**Mus musculus Tax1bp3 (Tax1-binding protein 3)**

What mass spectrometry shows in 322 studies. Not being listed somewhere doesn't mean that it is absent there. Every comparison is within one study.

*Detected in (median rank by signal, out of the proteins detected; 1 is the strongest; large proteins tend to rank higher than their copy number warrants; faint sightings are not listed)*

  hepatoma cells [#330 of 8600 (1 study)]
  sciatic nerve [#480 of 6400 (5 studies, 360 to 700)]
  orthotopic ovarian tumor [#190 of 930 (1 study)]
  Hepa 1-6 cells [#530 of 6100 (2 studies, 420 to 640)]
  intestinal crypts [#500 of 4100 (1 study)]
  peripheral nerve [#490 of 2900 (1 study)]
  calvarial osteoblasts [#640 of 4800 (1 study)]
  cardiac outflow tract [#760 of 6200 (1 study)]
  late 2-cell embryo [#730 of 5200 (2 studies, 720 to 740)]
  late 1-cell embryo [#810 of 5200 (2 studies, 780 to 830)]
  MII oocytes [#840 of 5200 (2 studies, 700 to 980)]
  small intestine [#940 of 6000 (2 studies, 640 to 1200)]
  dorsal root ganglion [#1200 of 7900 (3 studies, 1200 to 2500)]
  abscess interface (Mus musculus with Staphylococcus aureus) [#660 of 2200 (1 study)]
  pancreatic ductal adenocarcinoma xenograft (Homo sapiens with Mus musculus) [#770 of 2800 (1 study)]
  intestinal epithelial cells [#1200 of 7300 (1 study)]
  kidney cortex [#640 of 1800 (1 study)]
  3T3-L1 adipocytes [#860 of 3000 (1 study)]
  pancreatic cancer cells [#1300 of 7100 (1 study)]
  AML12 cells [#1200 of 5800 (2 studies, 830 to 1600)]
  Pfa1 cells [#1000 of 4100 (1 study)]
  NCU10K cells [#970 of 3600 (1 study)]
  C2C12 myoblasts [#690 of 1700 (1 study)]
  paw skin [#1400 of 6900 (2 studies, 1300 to 1500)]
  visceral adipose tissue [#1400 of 6300 (2 studies, 730 to 2100)]
  glomerulus [#1400 of 6300 (3 studies, 300 to 2000)]
  cancer-associated fibroblasts [#1400 of 5500 (1 study)]
  Renca cells [#560 of 920 (1 study)]
  subcutaneous adipose tissue [#1500 of 6200 (2 studies, 860 to 2100)]
  adipose tissue [#1600 of 6500 (1 study)]
  cortical GFP-negative cells [#1300 of 3900 (2 studies, 1000 to 1500)]
  liver-recruited macrophages [#1400 of 4600 (1 study)]
  large intestine [#1700 of 7300 (1 study)]
  cultured microglia [#1700 of 7000 (1 study)]
  cochlea [#800 of 1500 (1 study)]
  jejunum [#1500 of 5400 (3 studies, 1500 to 2000)]
  brain endothelial cells [#1400 of 4300 (5 studies, 730 to 1800)]
  astrocytes [#1700 of 6800 (2 studies, 1500 to 2000)]
  embryonic fibroblasts [#1600 of 5900 (22 studies, middle half 1100 to 2000)]
  kidney abscess (Mus musculus with Staphylococcus aureus) [#980 of 2100 (1 study)]
  pancreatic cancer organoids [#1500 of 5100 (1 study)]
  bEnd.3 cells [#1600 of 5300 (2 studies, 870 to 2300)]
  thoracic aorta [#1900 of 7900 (1 study)]
  blastocyst [#1500 of 5200 (2 studies, 880 to 2200)]
  primary hepatocytes [#1500 of 4900 (2 studies, 1400 to 1600)]
  lung [#1600 of 5800 (15 studies, middle half 1500 to 2800)]
  gonadal white adipocytes [#1900 of 7600 (1 study)]
  mammary tumor cells [#1200 of 2800 (2 studies, 1100 to 1200)]
  peritoneal macrophages [#1900 of 6800 (1 study)]
  iKras PDAC cells [#1700 of 5100 (1 study)]
  microglia [#1800 of 6100 (8 studies, middle half 1700 to 2200)]
  alveolar macrophages [#1600 of 4000 (1 study)]
  colonic mucus [#970 of 1500 (1 study)]
  cardiac endothelial cells [#1200 of 2100 (1 study)]
  epididymal white adipose tissue [#2000 of 6200 (3 studies, 1500 to 3400)]
  pericytes [#1800 of 5000 (1 study)]
  lens fiber cells [#1200 of 2300 (1 study)]
  Paneth cells [#1800 of 4600 (1 study)]
  brown adipose tissue [#2000 of 6000 (5 studies, 1900 to 2500)]
  C2C12 cells [#2100 of 6100 (2 studies, 1600 to 2600)]
  cerebellum [#2000 of 6000 (3 studies, 290 to 3700)]
  colon [#1700 of 3900 (9 studies, middle half 1400 to 1900)]
  Paneth cells (Mus musculus with Salmonella enterica) [#1800 of 4600 (1 study)]
  intestine [#2400 of 7800 (2 studies, 1800 to 2900)]
  left ventricle [#1900 of 4900 (4 studies, 1200 to 3200)]
  primary myoblasts [#2000 of 5000 (2 studies, 1200 to 2700)]
  embryonic cerebral cortex [#2200 of 6200 (2 studies, 2000 to 2300)]
  intestinal organoids [#1900 of 4600 (3 studies, 1300 to 2700)]
  heart [#1900 of 4600 (17 studies, middle half 1600 to 2300)]
  gonadal adipose tissue [#2200 of 6400 (1 study)]
  subcutaneous white adipose tissue [#2200 of 6100 (3 studies, 1100 to 2600)]
  distal colon [#2200 of 6000 (1 study)]
  aorta [#1900 of 4400 (3 studies, 1900 to 2800)]
  small cell lung cancer cells [#2200 of 5700 (1 study)]
  prostate [#1600 of 3100 (2 studies, 1300 to 1900)]
  cecum [#1900 of 4200 (1 study)]
  granulosa cells [#1600 of 3200 (1 study)]
  testis [#2700 of 8600 (3 studies, 2100 to 5100)]
  forepaw [#1200 of 1800 (1 study)]
  cortical neurons [#2400 of 6500 (4 studies, 1800 to 4800)]
  skin [#2200 of 5500 (2 studies, 1300 to 3100)]
  ileum [#2400 of 6100 (1 study)]
  MutuDC cells [#2500 of 6400 (1 study)]
  NIH-3T3 cells [#2200 of 4900 (7 studies, 1700 to 3200)]
  C2C12 myotubes [#1900 of 3800 (3 studies, 300 to 3800)]
  muscle stem cells [#2400 of 5900 (2 studies, 2000 to 2900)]
  spinal cord macrophages [#2900 of 8400 (1 study)]
  LM3 cells [#2400 of 5800 (1 study)]
  oocytes and preimplantation embryos [#1700 of 2600 (1 study)]
  proximal colon [#2500 of 5900 (1 study)]
  heart infarct border zone [#1800 of 2900 (1 study)]
  skeletal muscle [#2600 of 6500 (3 studies, 1600 to 2700)]
  tendon [#1600 of 2300 (1 study)]
  embryo [#2400 of 5400 (2 studies, 1200 to 3700)]
  heart left ventricle [#2000 of 3500 (2 studies, 1400 to 2500)]
  right ventricle [#2400 of 4900 (3 studies, 1200 to 3200)]
  cardiomyocytes [#2600 of 5800 (2 studies, 2300 to 2900)]
  ovary [#2800 of 6900 (2 studies, 1800 to 3800)]
  cortico-hippocampal neurons [#2100 of 3800 (1 study)]
  splenic red pulp macrophages [#2700 of 6400 (1 study)]
  thymus [#3100 of 7900 (2 studies, 1800 to 4300)]
  kidney medullary cells [#2200 of 4200 (1 study)]
  cortical astrocytes [#2800 of 6500 (1 study)]
  cerebrospinal fluid [#1800 of 2800 (1 study)]
  left atrium [#2600 of 5500 (1 study)]
  stomach [#3100 of 7700 (3 studies, 2200 to 3400)]
  kidney [#2700 of 5800 (16 studies, middle half 1800 to 3400)]
  right atrium [#2700 of 5500 (1 study)]
  back skin [#2200 of 3600 (1 study)]
  lung tumor [#2700 of 5500 (1 study)]
  liver sinusoidal endothelial cells [#3000 of 6500 (1 study)]
  kidney tubules [#2900 of 6100 (2 studies, 2600 to 3100)]
  small intestine epithelium [#2400 of 4200 (2 studies, 2300 to 2600)]
  neuroblastoma tumor [#3400 of 8200 (2 studies, 1500 to 5200)]
  fibroblasts [#3000 of 6400 (2 studies, 2700 to 3300)]
  IMG microglial cells [#3300 of 7700 (2 studies, 2700 to 4000)]
  alveolar type 2 cells [#2300 of 3700 (1 study)]
  reprogrammed hepatocytes [#2400 of 3800 (1 study)]
  B16-F10 cells [#3300 of 7400 (1 study)]
  pancreas [#3400 of 7400 (2 studies, 3100 to 3700)]
  BV-2 cells [#3400 of 7100 (2 studies, 2700 to 4000)]
  skin fibroblasts [#3000 of 5400 (1 study)]
  retina [#3000 of 5300 (4 studies, 2700 to 4300)]
  soleus muscle [#2900 of 5000 (2 studies, 2700 to 3000)]
  hematopoietic progenitor cells [#3300 of 6600 (1 study)]
  cerebral cortex [#3000 of 5300 (2 studies, 2500 to 3500)]
  head [#3200 of 5800 (1 study)]
  spermatocytes [#3500 of 7000 (1 study)]
  hepatocytes [#3400 of 6600 (3 studies, 2700 to 4500)]
  spermatogonia [#3600 of 7300 (1 study)]
  spinal cord stem cell cultures [#3000 of 4900 (1 study)]
  hippocampus [#3500 of 6500 (5 studies, 2800 to 4500)]
  cortical cultures [#2900 of 4200 (1 study)]
  cortical cultures (Mus musculus with Human alphaherpesvirus 1) [#2800 of 4100 (1 study)]
  kidney glomerulus [#4100 of 8800 (1 study)]
  liver [#3400 of 5700 (33 studies, middle half 2400 to 4000)]
  spleen [#3900 of 7500 (7 studies, 2800 to 4300)]
  bone marrow-derived macrophages [#3600 of 6400 (4 studies, 3100 to 5100)]
  colon epithelial cells [#3800 of 6800 (3 studies, 1100 to 4300)]
  brain [#3900 of 7400 (4 studies, 1900 to 7400)]
  anterior presomitic mesoderm [#4000 of 7500 (1 study)]
  MH22a cells [#3700 of 6300 (1 study)]
  round spermatids [#3400 of 5200 (1 study)]
  pancreatic epithelial cells [#3400 of 5400 (1 study)]
  somites [#4100 of 7500 (1 study)]
  macrophages [#3500 of 5500 (2 studies, 3300 to 3700)]
  posterior presomitic mesoderm [#4100 of 7400 (1 study)]
  Neuro-2a cells [#4000 of 7200 (2 studies, 3500 to 4500)]
  embryo head [#4100 of 7400 (1 study)]
  embryonic stem cells [#3500 of 5100 (8 studies, middle half 3300 to 3700)]
  mIMCD3 cells [#3600 of 5400 (1 study)]
  glomeruli [#4800 of 9700 (1 study)]
  forebrain [#4400 of 7600 (1 study)]
  B16 cells [#3800 of 5600 (1 study)]
  primary neurons [#5100 of 9200 (1 study)]
  colon epithelium (Mus musculus with Citrobacter rodentium) [#4200 of 6300 (1 study)]
  NSC-34 cells [#4200 of 6300 (1 study)]
  CD8+ T cells [#4500 of 6800 (2 studies, 4500 to 4600)]
  lung fibroblasts [#4700 of 7100 (1 study)]
  pluripotent stem cells [#4700 of 7000 (1 study)]
  T cells [#5200 of 7400 (1 study)]
  blood progenitor cells [#5700 of 8300 (1 study)]

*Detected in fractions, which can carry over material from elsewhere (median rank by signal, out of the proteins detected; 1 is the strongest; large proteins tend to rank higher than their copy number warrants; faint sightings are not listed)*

  brain microvessels, microvascular fragments [#860 of 9100 (1 study)]
  iKras PDAC cells, OOPS organic phase [#640 of 2600 (1 study)]
  dental epithelium, nucleus [#580 of 2000 (1 study)]
  C2C12 cells, cytoplasm [#1900 of 6900 (1 study)]
  bone marrow, cytoplasm [#2200 of 8000 (1 study)]

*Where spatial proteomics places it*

  plasma membrane [cortical neurons]

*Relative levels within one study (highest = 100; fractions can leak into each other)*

  cerebellum 100, hippocampus 64, cerebral cortex 48
  kidney 100, liver 40, brain 35
  small intestine 100, lung 99, large intestine 87, heart 77, down to brain 13
  sciatic nerve 100, dorsal root ganglion 37, paw skin 28, dorsal spinal cord 7
  fractions of neural stem cells: cytosol 100, whole 52, nucleus 15
  fractions of 4T1 cells: motile vesicles 100, small extracellular vesicles 40, blebbisomes 28, large extracellular vesicles 15, down to 2800 g pellet 11

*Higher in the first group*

  trametinib plus nintedanib (3 days) vs untreated, in secreted proteins in concentrated culture supernatant of mouse 9091 pancreatic cancer cells: 1.6-fold (n=3)
  trametinib plus nintedanib (7 days) vs untreated, in secreted proteins in concentrated culture supernatant of mouse 9091 pancreatic cancer cells: 1.7-fold (n=3)
  mTOR inhibitor (5 days) vs normal E4.5, in single pre-implantation mouse embryos: 1.8-fold (n=4)
  Dot1l knockout vs wild type, in mouse CD8 T cells activated and expanded in culture for 8 days: 1.8-fold (n=4)
  lysolecithin lesion at 7 dpi vs no injection, in corpus callosum of mice: quantified only in 7 dpi (n=4)
  lysolecithin lesion at 14 dpi vs no injection, in corpus callosum of mice: quantified only in 14 dpi (n=5)
  AAV wild-type Rbm20 vs PBS, in wild-type mice, in hearts of mice: 1.4-fold (n=4)
  differentiated enterocyte-like state (Wnt inhibition with IWP-2) vs crypt-like state (Wnt stimulation with CHIR99021), in mini-gut organoids grown from mouse Lgr5+ intestinal stem cells in Matrigel: 1.6-fold (n=3)
  sepsis-associated acute kidney injury vs sepsis without kidney injury, both 24 h after LPS, in kidney of adult male C57BL/6 mice: 1.6-fold (n=6)
  CCl4 vs olive oil control, in liver of male C57BL/6 mice: 1.8-fold (n=3)
  hepatocyte Tsc1 knockout with RagA GTP vs wild type, in livers of adult female mice after 24 h fasting: 2-fold (n=4)
  advanced NASH (fibrotic) vs normal, in liver of mice: 1.9-fold (n=8)
  hepatocyte-specific Atg7 knockout vs control, in cytoplasmic fraction of livers from 3-month-old C57BL/6 mice: 3.7-fold
  hepatocyte Atg7 knockout with p62 S351A vs control, in cytoplasmic fraction of livers from 3-month-old C57BL/6 mice: 2.3-fold
  Neisseria OMVs (50 µg/mL, 24 h) vs PBS, in mouse macrophages in culture: 1.5-fold (n=3)
  IgE and IL-33 vs untreated, in cultured primary mouse mast cells: 2.2-fold (n=4)
  IL-4 and IL-33 vs untreated, in cultured primary mouse mast cells: 2-fold (n=4)
  IgE, IL-4 and IL-33 vs untreated, in cultured primary mouse mast cells: 1.6-fold (n=4)
  cerulein-induced acute pancreatitis vs sham, in pancreas of mice: 1.9-fold (n=6)
  chronic hypoxia added to high-fat diet and L-NAME vs high-fat diet and L-NAME alone, in right ventricle of adult mice: 1.6-fold (n=5)
  smooth muscle-specific LRP1 knockout vs wild type, in superior mesenteric artery of 14-week-old mice: 2.9-fold (n=4)

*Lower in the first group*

  LPS and IL-4 (24 h) vs naive, in CD19+ B cells sorted from lymph nodes of adult C57BL/6 mice: 2.2-fold (n=3)
  anti-IgM + anti-CD40 + IL-4 (40 h) vs naive, in B cells purified from lymph nodes of adult C57BL/6 mice: 2.3-fold (n=3)
  anti-IgM + IL-4 (40 h) vs naive, in B cells purified from lymph nodes of adult C57BL/6 mice: 2.5-fold (n=3)
  4 weeks vs 1 week of age, in brain of C57BL/6J mice: 3-fold (n=9)
  CD3/CD28 activation for 24 h vs non-stimulated, empty vector, in primary CD4+ T cells from mice transduced with an empty vector: 1.7-fold (n=4)
  CD3/CD28 activation for 48 h vs non-stimulated, empty vector, in primary CD4+ T cells from mice transduced with an empty vector: 2.4-fold (n=4)
  CD3/CD28 stimulation for 48 h vs not stimulated, Foxk1 knockout, in CD8+ T cells from wild-type mice: 3.2-fold (n=4)
  ZNG1 mutant vs wild type, both with Beng50, in cultured mouse cells with mutant ZNG1 vs cultured mouse cells with wild-type ZNG1: 1.7-fold (n=4)
  Usp30 knockout vs wild type, both restimulated with anti-CD3 for 4.5 h plus cycloheximide, in in vitro activated cytotoxic T lymphocytes from mouse, maintained in IL-2: 1.6-fold (n=4)
  CYLD-deficient vs wild-type, day 4 of reprogramming, in mouse embryonic fibroblasts and early iPSC colonies during reprogramming with Yamanaka factors: 2.7-fold (n=3)
  day 3 vs day 0 of reprogramming, wild-type, in mouse embryonic fibroblasts and early iPSC colonies during reprogramming with Yamanaka factors: 2.1-fold (n=3)
  Klhl13 and Dusp9 heterozygous deletion vs XX wild type, in female 1.8 XX mouse embryonic stem cells: 1.5-fold (n=6)
  LPS (6 h) vs untreated, in immortalized mouse macrophages (wild type): 1.8-fold (n=3)
  wild-type Citrobacter rodentium infection vs uninfected, in intestinal epithelial cells isolated from the colon of mice: 1.5-fold (n=2)
  NPLC0393 vs no NPLC0393, both with CCl4, in liver of male C57BL/6 mice: 1.4-fold (n=3)
  4 weeks vs 1 week of age, in liver of C57BL/6J mice: 1.9-fold (n=10)
  p62 T352A knock-in vs p62 wild type, both with hepatocyte Atg7 knockout, in cytoplasmic fraction of livers from 3-month-old C57BL/6 mice: 3-fold
  early pachytene vs zygotene spermatocytes, in sorted male germ cells from mouse testis: 1.6-fold (n=3)

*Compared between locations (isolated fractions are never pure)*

  MoVes vs small EVs, in extracellular vesicles from mouse 4T1 breast cancer cells: 2.8-fold higher (n=3)
  MoVes vs large EVs, in extracellular vesicles from mouse 4T1 breast cancer cells: 6-fold higher (n=3)
  brain capillary fraction vs whole brain lysate, in Mus musculus: 1.5-fold higher (n=4)
  isolated brain endothelial cells vs full brain tissue, in Mus musculus: 9.1-fold higher (n=4)
  GFP-positive interneurons vs GFP-negative cells, both sham, in Mus musculus: 1.6-fold lower (n=6)
  dorsal spinal cord vs dorsal root ganglia, in Mus musculus: 5-fold lower (n=6)
  kidney vs brain, in Mus musculus: 2.8-fold higher (n=2)
  kidney vs liver, ZT4, in Mus musculus nuclear extract: 4.1-fold higher (n=3)
  kidney vs liver, ZT7, in Mus musculus nuclear extract: 2.9-fold higher (n=3)
  left atrium vs left ventricle, in heart tissue of mice: 2.2-fold higher (n=3)
  Lgr5-high cells vs Lgr5-low cells, in Mus musculus: 2.6-fold lower (n=12)
  lung vs liver, ZT7, in Mus musculus nuclear extract: 6.7-fold higher (n=3)
  nucleus vs whole cell input, in mouse neural stem cells: 3.5-fold lower (n=4)
  nucleus vs cytosol, in mouse neural stem cells: 6.7-fold lower (n=4)
  right atrium vs right ventricle, in heart tissue of mice: 2.1-fold higher (n=3)

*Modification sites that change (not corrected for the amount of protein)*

  S2 phosphorylation (Q9DBG9): insulin (100 nM, 10 min) vs no insulin, in control cells, in mouse 3T3-L1 adipocytes differentiated in culture: quantified only in control insulin (n=6)
  S2 phosphorylation (Q9DBG9): insulin (100 nM, 10 min) vs no insulin, in TNF-treated cells, in mouse 3T3-L1 adipocytes differentiated in culture: 6-fold higher (n=4)
  S2 phosphorylation (Q9DBG9): dexamethasone vs untreated, both insulin-stimulated, in mouse 3T3-L1 adipocytes differentiated in culture: 1.6-fold lower (n=4)
  S2 phosphorylation (Q9DBG9): antimycin A vs untreated, both insulin-stimulated, in mouse 3T3-L1 adipocytes differentiated in culture: 2.1-fold lower (n=4)
  S61 phosphorylation (Q9DBG9): 450 mOsm/l medium vs 350 mOsm/l control, both at 37 °C, in quiescent primary lung fibroblasts from mice, grown to confluence in culture: 2.2-fold lower (n=2)
  S61 phosphorylation (Q9DBG9): 32 °C vs 37 °C, both in 350 mOsm/l medium, in quiescent primary lung fibroblasts from mice, grown to confluence in culture: 2.4-fold lower (n=2)